Angpt1, Angiopoietin-1, Rattus norvegicus

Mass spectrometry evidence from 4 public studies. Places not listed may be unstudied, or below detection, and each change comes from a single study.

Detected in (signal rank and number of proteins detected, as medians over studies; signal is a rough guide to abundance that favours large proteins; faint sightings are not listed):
• blood — no. 910 of 1400 (1 study)
• neurointermediate lobe of pituitary — no. 4200 of 7400 (2 studies, 3300 to 5100)

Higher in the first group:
• membrane-enriched fraction of rat L6 myoblast cell line differentiated into myotubes | 7-day myotubes vs undifferentiated myoblasts | 1.8x (n=3)